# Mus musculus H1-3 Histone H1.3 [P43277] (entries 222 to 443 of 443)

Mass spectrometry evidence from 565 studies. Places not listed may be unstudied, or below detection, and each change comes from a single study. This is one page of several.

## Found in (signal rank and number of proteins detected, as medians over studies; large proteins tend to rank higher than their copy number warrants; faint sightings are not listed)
  lung endothelial cells [rank 600 of 900 (1 study)]
  lens [rank 1100 of 3100 (2 studies, 310 to 1900)]
  heart left ventricle [rank 1400 of 4600 (4 studies, 93 to 3300)]
  oocytes [rank 1500 of 4700 (2 studies, 1000 to 1900)]
  Purkinje cells [rank 1200 of 2600 (1 study)]
  cortical astrocytes [rank 780 of 1200 (1 study)]
  hippocampal slice culture [rank 950 of 1800 (1 study)]
  right atrium [rank 1700 of 5500 (1 study)]
  skin fibroblasts [rank 1700 of 5400 (1 study)]
  colon epithelium (Mus musculus with Citrobacter rodentium) [rank 1900 of 6300 (1 study)]
  jejunum [rank 1400 of 3600 (3 studies, 720 to 2000)]
  corpus callosum [rank 1700 of 5100 (2 studies, 560 to 2900)]
  Hoxb8 progenitor cells [rank 1700 of 4800 (1 study)]
  nucleus pulposus [rank 1700 of 4300 (1 study)]
  CLU177 cells [rank 1800 of 4100 (1 study)]
  bone marrow-derived dendritic cells (Mus musculus with Murine coronavirus) [rank 1400 of 2600 (1 study)]
  MH22a cells [rank 2400 of 6300 (1 study)]
  pericytes [rank 2200 of 5000 (1 study)]
  hippocampal neurons [rank 2800 of 7300 (2 studies, 1200 to 4300)]
  activated splenocytes [rank 2400 of 5000 (1 study)]
  retinal progenitor cells [rank 2500 of 4700 (1 study)]
  B16-F10 cells [rank 3300 of 7400 (1 study)]

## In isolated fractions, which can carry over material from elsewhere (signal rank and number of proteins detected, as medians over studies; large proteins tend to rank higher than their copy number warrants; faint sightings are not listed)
  bone marrow, membranes [rank 8 of 8500 (1 study)]
  embryonic stem cells, acid-extracted histones [rank 4 of 1200 (1 study)]
  stem cells, chromatin [rank 8 of 4300 (1 study)]
  leptotene/zygotene spermatocytes, chromatin [rank 8 of 1700 (1 study)]
  bone marrow, cytoplasm [rank 17 of 7300 (1 study)]
  liver, nuclear extract [rank 23 of 6500 (1 study)]
  lung, insoluble fraction [rank 14 of 2000 (1 study)]
  lung, nuclear extract [rank 32 of 7400 (1 study)]
  kidney, nuclear extract [rank 33 of 7200 (1 study)]
  Neuro-2a cells, insoluble fraction [rank 11 of 800 (1 study)]
  lung, soluble fraction [rank 22 of 1900 (1 study)]
  iKras PDAC cells, OOPS organic phase [rank 28 of 2600 (1 study)]
  K7M2 cells, extracellular vesicles [rank 15 of 700 (1 study)]
  embryonic stem cells, nucleus [rank 42 of 4200 (3 studies, 9 to 1200)]
  pachytene/diplotene/diakinesis spermatocytes, chromatin [rank 30 of 2000 (1 study)]
  4T1 cells, small extracellular vesicles [rank 40 of 3300 (2 studies, 33 to 48)]
  RAW264.7 cells, extracellular vesicles [rank 29 of 930 (1 study)]
  pancreas, soluble fraction [rank 73 of 4000 (1 study)]
  embryonic stem cells, chromatin [rank 84 of 3200 (5 studies, 7 to 530)]
  cerebral cortex, synaptic fraction [rank 63 of 1700 (1 study)]
  dental epithelium, nucleus [rank 72 of 2000 (1 study)]
  early differentiated embryonic stem cells, chromatin [rank 130 of 4200 (1 study)]
  cytotoxic T cells, culture medium [rank 70 of 1000 (1 study)]
  pancreatic ductal adenocarcinoma cells, integrin adhesion complexes [rank 46 of 420 (1 study)]
  embryonic stem cells, cell surface [rank 90 of 1000 (1 study)]
  frontal cortex, synaptosomes [rank 160 of 3000 (1 study)]
  cultured cancer cell lines, extracellular vesicles [rank 100 of 1400 (1 study)]
  embryonic tissues, ribosomes [rank 73 of 570 (1 study)]
  epiblast stem cells, chromatin [rank 220 of 4000 (1 study)]
  embryonic stem cells, nuclear extract [rank 210 of 3200 (2 studies, 58 to 370)]
  brain, mitochondrial-derived vesicles [rank 73 of 330 (1 study)]
  macrophages, ribosomes [rank 150 of 1400 (1 study)]
  intestinal organoids, mitochondria [rank 230 of 2700 (1 study)]
  forebrain, ribosome-enriched fraction [rank 88 of 400 (1 study)]
  RAW264.7 osteoclast-like cells, extracellular vesicles [rank 120 of 610 (1 study)]
  GT1-7 cells, mitochondria [rank 300 of 3400 (1 study)]
  C2C12 cells, extracellular vesicles [rank 120 of 540 (1 study)]
  retina, membranes [rank 180 of 1100 (1 study)]
  cerebral cortex, synaptoneurosomes [rank 490 of 8600 (1 study)]
  cerebellum, synaptic membranes [rank 300 of 3000 (1 study)]
  T-cell blasts, exosomes [rank 310 of 3100 (1 study)]
  liver, membranes [rank 370 of 3500 (1 study)]
  heart left ventricle, soluble fraction [rank 520 of 5500 (1 study)]
  bone marrow c-Kit+ cells, culture medium [rank 240 of 1000 (1 study)]
  E0771 LM2 cells, plasma membrane [rank 420 of 3300 (1 study)]
  liver, post-nuclear supernatant [rank 480 of 3800 (1 study)]
  B16-F10 cells, extracellular vesicles [rank 360 of 1300 (1 study)]
  iKras PDAC cells, RNA-bound proteins (OOPS interface) [rank 470 of 2200 (1 study)]
  cytotoxic T cells, extracellular vesicles [rank 410 of 1500 (1 study)]
  striatum, synaptic membranes [rank 610 of 3000 (1 study)]
  hippocampus, synaptic membranes [rank 640 of 2900 (1 study)]
  prefrontal cortex, synaptic membranes [rank 840 of 3100 (1 study)]
  RAW264.7 cells, phagosomes [rank 820 of 2800 (1 study)]
  cancer-associated fibroblasts, culture medium [rank 970 of 3400 (1 study)]
  brain, extracellular vesicles [rank 1100 of 3700 (1 study)]
  spinal cord, insoluble fraction [rank 1100 of 3800 (1 study)]
  brain microvessels, microvascular fragments [rank 2000 of 9100 (1 study)]
  striatum, synaptosomes [rank 2000 of 7800 (1 study)]

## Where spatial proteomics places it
  nucleus [liver]
  nuclear chromatin [E14TG2a cells]
  chromatin [E14TG2a cells]

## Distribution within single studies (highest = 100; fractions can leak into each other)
  spleen 100, skeletal muscle 29, cerebellum 28, lung 26, down to liver 15
  blastocyst 100, morula 39, 8-cell embryo 20, 4-cell embryo 6, down to MII oocytes 2
  microglia 100, cultured microglia 50, BV-2 cells 2
  cerebellum 100, hippocampus 23, cerebral cortex 19
  brain 100, liver 62, kidney 56
  paw skin 100, dorsal root ganglion 51, sciatic nerve 38, dorsal spinal cord 17
  fractions of neural stem cells: nucleus 100, whole 85, cytosol 32
  fractions of 4T1 cells: small extracellular vesicles 100, 2800 g pellet 40, large extracellular vesicles 8, blebbisomes 1, down to motile vesicles 1

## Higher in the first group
  8-cell embryo vs 4-cell embryo [mouse oocytes and preimplantation embryos]: 3.6× (n=3)
  rapamycin vs no rapamycin, both with anti-IgM + anti-CD40 + IL-4 [primary B cells from mouse lymph nodes, activated in culture]: 2.3× (n=3)
  LPS (48 h) vs unchallenged, wild type mice [bronchoalveolar lavage fluid of mice]: 6.9×
  LPS (48 h) vs unchallenged, mannose receptor knockout mice [bronchoalveolar lavage fluid of mice]: 11×
  neonatal vs normal-hearing adult [cochleae of male BALB/c mice vs cochleae of adult male BALB/c mice]: 3.8× (n=3)
  lysolecithin lesion at 7 dpi vs no injection [corpus callosum of mice]: 3.2× (n=4)
  lysolecithin lesion at 14 dpi vs no injection [corpus callosum of mice]: 1.7× (n=5)
  CYLD-deficient vs wild-type, day 4 of reprogramming [mouse embryonic fibroblasts and early iPSC colonies during reprogramming with Yamanaka factors]: 2.1× (n=3)
  96 h vs 0 h [mouse embryonic stem cell-derived gastruloids]: 1.6× (n=3)
  120 h vs 0 h [mouse embryonic stem cell-derived gastruloids]: 1.9× (n=3)
  Bud23 knockout (Mck-Cre) vs Cre-negative littermate control [hearts of 26-day-old Bud23 fl/fl mice]: quantified only in Bud23 knockout (n=3)
  day 4 neutrophils vs day 0 progenitors, control cells [neutrophils differentiated from mouse Hoxb8 cells for 4 days vs mouse Hoxb8 cell-derived progenitors, before differentiation]: 2.4× (n=3)
  wild-type Citrobacter rodentium infection vs uninfected [intestinal epithelial cells isolated from the colon of mice]: 1.4× (n=2)
  unilateral ureteral obstruction vs sham operation [kidney of adult mice]: 3.7× (n=5)
  liver-specific Uox knockout vs control [kidney of mice with hepatocyte-specific Uox deletion and control mice]: 3.3× (n=6)
  late 2-cell embryo vs late 1-cell embryo [mouse oocytes and preimplantation embryos]: 1.6× (n=3)
  DEN-induced tumor vs saline-treated liver [mitochondria isolated from liver of adult C3H/HeJ mice]: 3.1× (n=8)
  DEN-induced tumor vs nontumor tissue of DEN-treated mice [mitochondria isolated from liver of adult C3H/HeJ mice]: 1.9× (n=9)
  high-fat diet vs regular chow diet, 6 months [liver of Ldlr-deficient mice]: 2.1× (n=6)
  arachidonic acid-rich ARASCO oil diet vs standard HFFC diet, in Faah S268D knock-in mice [liver of adult mice fed a high-fat, high-fructose, high-cholesterol (HFFC) diet]: 2.5× (n=7)
  C26 tumour-bearing cachexia vs PBS control, both vehicle-treated [liver of adult male CD2F1 mice]: 2.1× (n=4)
  tirapazamine-resistant subline (kept in 5 µM tirapazamine) vs parental line [mouse MH22a hepatoma cells]: 2.6× (n=3)
  morula vs 8-cell embryo [mouse oocytes and preimplantation embryos]: 1.9× (n=3)
  24 h 2D culture of primary hepatocytes vs whole liver [primary hepatocytes isolated from liver of adult male C57BL/6NTac mice and 2D-cultured vs liver of adult male C57BL/6NTac mice]: 2.8× (n=8)
  DMXAA (4 h) vs DMSO [serum-free conditioned medium of mouse RAW264.7 macrophage cells]: 5.2× (n=3)
  high-pain neuromas vs uninjured intact nerves [sciatic nerve tissue of adult mice]: 1.3× (n=6)
  skin incision vs sham [skin of mice]: 1.8× (n=3)
  imiquimod with vehicle gel vs vehicle gel only [back skin of adult mice]: 1.6× (n=6)
  R6/2 vs non-carrier, both with astrocyte-targeted ZFP [striatum of mice]: 1.7× (n=3)
  corneal abrasion (18 h) vs basal, in Pax6+/- mutant mice [tears of adult male mice]: 3.1× (n=5)

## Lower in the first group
  low-quality vs standard-quality feeder layer, medium at 6 h [conditioned medium of lethally irradiated mouse 3T3-J2 fibroblast feeder cells]: quantified only in SQ 6 h (n=3)
  low-quality vs standard-quality feeder layer, medium at 16 h [conditioned medium of lethally irradiated mouse 3T3-J2 fibroblast feeder cells]: 3.8× (n=3)
  50 uM H2O2 for 6 h vs untreated [mouse 661W photoreceptor-derived cells]: 1.4× (n=3)
  50 uM H2O2 for 12 h vs untreated [mouse 661W photoreceptor-derived cells]: 1.3× (n=3)
  LPS + IL-4 stimulation vs naive [primary B cells from mouse lymph nodes, activated in culture]: 2.5× (n=3)
  activated vs naive [primary B cells from mouse lymph nodes]: 1.6× (n=3)
  LPS and IL-4 (24 h) vs naive [CD19+ B cells sorted from lymph nodes of adult C57BL/6 mice]: 2.2× (n=3)
  anti-CD40 + IL-4 (40 h) vs naive [B cells purified from lymph nodes of adult C57BL/6 mice]: 3.9× (n=3)
  anti-IgM (40 h) vs naive [B cells purified from lymph nodes of adult C57BL/6 mice]: 2.3× (n=3)
  anti-IgM + anti-CD40 (40 h) vs naive [B cells purified from lymph nodes of adult C57BL/6 mice]: 3.2× (n=3)
  anti-IgM + anti-CD40 + IL-4 (40 h) vs naive [B cells purified from lymph nodes of adult C57BL/6 mice]: 3.9× (n=3)
  anti-IgM + IL-4 (40 h) vs naive [B cells purified from lymph nodes of adult C57BL/6 mice]: 4.7× (n=3)
  FOXO inhibitor vs none, both under mTOR inhibitor for 5 days [single pre-implantation mouse embryos]: 2× (n=4)
  MHV-A59 infection (24 h) vs mock [GM-CSF-induced bone marrow-derived dendritic cells from mice]: 6.5× (n=3)
  leukemia with heterozygous mutant IL7R vs control pro/pre-B cells [sorted CD45-intermediate B220-intermediate IgM-negative pro- and pre-B cell precursors from bone marrow of mice]: 2.4× (n=3)
  leukemia with homozygous mutant IL7R vs control pro/pre-B cells [sorted CD45-intermediate B220-intermediate IgM-negative pro- and pre-B cell precursors from bone marrow of mice]: 2.6× (n=3)
  4 weeks vs 1 week of age [brain of C57BL/6J mice]: 5× (n=9)
  cycloheximide (12 h) vs untreated (12 h) [cultured early preimplantation embryos of mice]: 19× (n=2)
  48 h vs 0 h [mouse embryonic stem cell-derived gastruloids]: 2.3× (n=3)
  hymeglusin vs untreated control [mouse small intestinal organoids grown in culture]: 1.9× (n=3)
  4 weeks vs 1 week of age [kidney of C57BL/6J mice]: 4.2× (n=10)
  postnatal day 1 vs embryonic day 15.5, wild type [whole lenses of postnatal day 1 C57BL/6J mice vs whole lenses of embryonic day 15.5 C57BL/6J mice]: 1.6× (n=3)
  postnatal day 30 vs postnatal day 1, wild type [whole lenses of postnatal day 30 C57BL/6J mice vs whole lenses of postnatal day 1 C57BL/6J mice]: 3.1× (n=3)
  bleomycin vs saline, in Vcan heterozygous mice [lung tissue of mice]: 2.4× (n=3)
  IL-4 and IL-33 vs untreated [cultured primary mouse mast cells]: 1.8× (n=4)
  IgE, IL-4 and IL-33 vs untreated [cultured primary mouse mast cells]: 2.5× (n=4)
  lean-mouse adipocyte EVs (SEC) vs vehicle [SILAC heavy-labelled mouse MIN6 insulinoma cells]: 1.9× (n=4)
  lean-mouse adipocyte EVs (ultracentrifugation) vs vehicle [SILAC heavy-labelled mouse MIN6 insulinoma cells]: 2× (n=4)
  obese-mouse adipocyte EVs (ultracentrifugation) vs vehicle [SILAC heavy-labelled mouse MIN6 insulinoma cells]: 1.7× (n=4)
  24 h activation with anti-CD3/CD28 vs resting, young mice [naive CD4+ T cells purified from spleens of mice]: 1.7× (n=3)
  postnatal day 5 vs day 2 [oocytes isolated from mouse ovaries]: 3.1× (n=6)
  postnatal day 10 vs day 5 [oocytes isolated from mouse ovaries]: 3.4× (n=6)
  beta-cell Atg7 knockout vs littermate control [islets of Langerhans from young adult mice]: 1.3× (n=3)
  siRNA knockdown vs negative control siRNA [cultured NG2-positive pericytes from mouse skin]: 1.7× (n=3)
  LPS vs untreated, in ROSA control knockout cells [RAW264.7-Dox-Cas9 mouse macrophage cells with Cas9 induced by doxycycline]: 1.8× (n=3)
  Mycobacterium abscessus infection vs uninfected [microvesicles isolated from culture medium of mouse RAW 264.7 macrophages]: 1.6× (n=3)
  rd10 retinal degeneration vs wild type [retinas of young adult C57BL/6J mice raised in the dark until P28 then in cyclic light]: 3.9× (n=6)
  14-week-old vs 4-week-old females [sciatic nerve of C57BL/6J mice]: 2.6× (n=3)
  4 weeks vs 1 week of age [spleen of C57BL/6J mice]: 5.4× (n=10)
  cold (5 °C) vs thermoneutral (30 °C), 3 weeks [subcutaneous white adipose tissue of male C57BL/6J mice]: 1.7× (n=5)

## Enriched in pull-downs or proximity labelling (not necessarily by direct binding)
  MECP2 BioID pull-down vs luciferase BioID control [BioID streptavidin pull-downs from cultured mouse cortical neurons]: 7.2× (n=3)
  FUS pull-down vs control pull-down [affinity pull-downs from cultured mouse cells]: 4.7× (n=4)
  EdU pulse vs DMSO control, harvested immediately [streptavidin pull-downs of EdU-labelled DNA-bound proteins from murine polyomavirus-infected C57 mouse embryonic fibroblasts]: 6.8× (n=5)
  EdU pulse-chase (2 h) vs DMSO control with 2 h chase [streptavidin pull-downs of EdU-labelled DNA-bound proteins from murine polyomavirus-infected C57 mouse embryonic fibroblasts]: 7.3× (n=5)
  emGFP-RBM15 pull-down (doxycycline-induced) vs uninduced control pull-down [anti-GFP pull-downs from nuclear extracts of mouse embryonic stem cells carrying inducible emGFP-RBM15]: 5.4× (n=2)
  EU-labelled vs no-EU control, 0 h of NANOG degradation [EU-RNA click-chemistry pull-downs from mouse embryonic stem cells]: 3× (n=3)
  EU-labelled vs no-EU control, 2 h of NANOG degradation [EU-RNA click-chemistry pull-downs from mouse embryonic stem cells]: 3.1× (n=3)
  EU-labelled vs no-EU control, 6 h of NANOG degradation [EU-RNA click-chemistry pull-downs from mouse embryonic stem cells]: 4.1× (n=3)
  SSBP1 antibody vs PABPC1 antibody [antibody-guided proximity-labeling pull-downs from mouse RAW264.7 macrophage cells]: 8.1× (n=3)
  poly(A:U) vs poly(U) [nucleic acid affinity pull-downs from lysates of mouse RAW 264.7 macrophages]: 2.1× (n=4)
  double-stranded ISD vs single-stranded ISD DNA [nucleic acid affinity pull-downs from lysates of mouse RAW 264.7 macrophages]: 2.9× (n=4)
  tagged Zbtb2 pull-down vs no-bait control pull-down [streptavidin pull-downs from nuclear lysates of mouse TNG-A embryonic stem cells with BirA]: quantified only in Zbtb2 bait (n=3)
  EED pull-down from wild-type vs Eed knockout cells [anti-EED pull-downs from mouse trophoblast stem cells]: 2.1× (n=3)

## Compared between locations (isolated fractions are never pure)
  big EVs vs small EVs [Mus musculus 4T1 cells]: quantified only in small EVs (n=3)
  MoVes vs small EVs [extracellular vesicles from mouse 4T1 breast cancer cells]: 130× lower (n=3)
  MoVes vs large EVs [extracellular vesicles from mouse 4T1 breast cancer cells]: 13× lower (n=3)
  MDVs vs parental mitochondria, PINK1 knockout [Mus musculus brain]: quantified only in KO MDVs (n=3)
  isolated brain endothelial cells vs full brain tissue [Mus musculus]: quantified only in Brain endothelial cells (n=4)
  cerebellum vs hippocampus, males [Mus musculus synaptic membranes]: 2× higher (n=4)
  GFP-positive interneurons vs GFP-negative cells, both from sham mice [Mus musculus]: 2.2× higher (n=6)
  dentate gyrus granule cells vs CA pyramidal cells [Mus musculus]: 3.1× higher (n=2)
  dorsal spinal cord vs dorsal root ganglia [Mus musculus]: 3× lower (n=6)
  heart vs skeletal muscle [Mus musculus]: 1.7× lower (n=4)
  hippocampus vs cerebral cortex [Mus musculus]: 7.9× higher (n=16)
  kidney vs brain [Mus musculus]: 1.8× lower (n=2)
  liver vs brain [Mus musculus]: 1.6× lower (n=2)
  lung vs liver, ZT10 [Mus musculus nuclear extract]: 2.5× higher (n=3)
  nucleus vs cytosol [mouse neural stem cells]: 3× higher (n=4)
  exosomes vs parental cell lysate [Mus musculus T-cell blasts]: 2.3× higher (n=3)
  TIS vs parental cell lysate [Mus musculus T-cell blasts]: quantified only in CD8 T cells (n=3)
  exosomes vs parental cell lysate [Mus musculus T-cell blasts]: 12× lower (n=3)
  CD8+ vs CD4+ T-cell blast lysate [Mus musculus T-cell blasts]: 1.5× lower (n=3)
  telencephalon vs cerebellum [Mus musculus]: 1.8× lower (n=4)

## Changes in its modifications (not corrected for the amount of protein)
  S105 phosphorylation (P43277): JAK2 V617F vs wild-type JAK2, both untreated [mouse Ba/F3 pro-B cells expressing JAK2]: 5.1× lower (n=4)
  S105 phosphorylation (P43277): EPO vs untreated, wild-type JAK2 [mouse Ba/F3 pro-B cells expressing JAK2]: 2.1× lower (n=4)
  S105 phosphorylation (P43277): Ybx1 shRNA knockdown vs non-targeting shRNA [mouse Ba/F3 pro-B cells expressing JAK2 V617F]: 1.6× higher (n=4)
  S2 phosphorylation (P43277): quizartinib (24 h) vs untreated [mouse Ba/F3 cells expressing FLT3-ITD with the insertion in the juxtamembrane domain]: 2.5× higher (n=4)
  S2 phosphorylation (P43277): 24 h of epiblast-like cell induction vs untreated [mouse embryonic stem cells (E14TG2a) differentiated towards epiblast-like cells]: 2.9× lower (n=4)
  S2 phosphorylation (P43277): etoposide (0.5 µM, 4 h) vs untreated [mouse embryonic stem cells grown in SILAC medium]: 1.8× higher (n=2)
  S2 phosphorylation (P43277): 15 Gy irradiation vs no irradiation, PARPi-naive tumours [BRCA1-deficient KB1P mammary tumours of mice]: 3.2× higher (n=12)
  S37 phosphorylation (P43277): JAK2 V617F vs wild-type JAK2, both untreated [mouse Ba/F3 pro-B cells expressing JAK2]: 1.5× higher (n=4)
  S37 phosphorylation (P43277): EPO vs untreated, wild-type JAK2 [mouse Ba/F3 pro-B cells expressing JAK2]: 1.6× higher (n=4)
  S37 phosphorylation (P43277): Ybx1 shRNA knockdown vs non-targeting shRNA [mouse Ba/F3 pro-B cells expressing JAK2 V617F]: 1.6× higher (n=4)
  S37 phosphorylation (P43277): HBSS starvation (1 h) vs fed DMEM, in ULK1-re-expressing cells [ULK1/ULK2 double knockout mouse embryonic fibroblasts]: 2× lower (n=5)
  S37 phosphorylation (P43277): pilocarpine-induced status epilepticus vs mock treatment, both 4 h after, diazepam given to both [hippocampus of adult male C57BL/6N mice]: 3.9× higher (n=4)
  S42 phosphorylation (P43277): pilocarpine-induced status epilepticus vs mock treatment, both 4 h after, diazepam given to both [hippocampus of adult male C57BL/6N mice]: 5.3× higher (n=4)
  S42 phosphorylation (P43277): pilocarpine-induced status epilepticus vs mock treatment, both 24 h after, diazepam given to both [hippocampus of adult male C57BL/6N mice]: 1.6× higher (n=4)
  S56 phosphorylation (P43277): JAK2 V617F vs wild-type JAK2, both untreated [mouse Ba/F3 pro-B cells expressing JAK2]: quantified only in V617F untreated (n=4)
  S56 phosphorylation (P43277): ruxolitinib and EPO vs EPO alone, wild-type JAK2 [mouse Ba/F3 pro-B cells expressing JAK2]: 2× lower (n=4)
  T147 phosphorylation (P43277): JAK2 V617F vs wild-type JAK2, both untreated [mouse Ba/F3 pro-B cells expressing JAK2]: quantified only in V617F untreated (n=4)
  T18 phosphorylation (P43277): Ybx1 shRNA knockdown vs non-targeting shRNA [mouse Ba/F3 pro-B cells expressing JAK2 V617F]: quantified only in Ybx1 knockdown (n=4)
  T18 phosphorylation (P43277): HBSS starvation (1 h) vs fed DMEM, in ULK1-re-expressing cells [ULK1/ULK2 double knockout mouse embryonic fibroblasts]: 3.3× lower (n=5)
  T18 phosphorylation (P43277): human ULK1 re-expression vs vector control, both starved in HBSS [ULK1/ULK2 double knockout mouse embryonic fibroblasts]: 1.8× lower (n=5)
  T18 phosphorylation (P43277): cisplatin (5 µM, 4 h) vs untreated [mouse embryonic stem cells grown in SILAC medium]: 1.5× lower (n=6)
  T18 phosphorylation (P43277): etoposide (0.5 µM, 4 h) vs untreated [mouse embryonic stem cells grown in SILAC medium]: 2.9× lower (n=2)
  T18 phosphorylation (P43277): long-acting glucagon analogue vs vehicle, chow diet [liver of mice]: 2.7× lower (n=4)
  T18 phosphorylation (P43277): p38a deletion (4-hydroxytamoxifen) vs ethanol vehicle [mouse mammary tumour cells with a conditional p38a (Mapk14) allele, SILAC-labelled cultures, phosphopeptide-enriched]: 2.1× lower (n=7)
  T18 phosphorylation (P43277): apoE4 vs apoE3 expression [isogenic mouse Neuro-2a cells expressing human apoE]: 86× lower (n=3)
  T18 phosphorylation (P43277): day 3 vs day 1 after plating, wild-type Erk1 [mouse NIH3T3 cell clones stably expressing human Erk1]: 2.8× lower (n=3)
  T18 phosphorylation (P43277): day 3 vs day 1 after plating, Erk1 R84H [mouse NIH3T3 cell clones stably expressing human Erk1]: 4.3× lower (n=3)
  T18 phosphorylation (P43277): BVD-523 vs no inhibitor, Erk1 R84S, day 3 [mouse NIH3T3 cell clones stably expressing human Erk1]: 3.5× lower (n=3)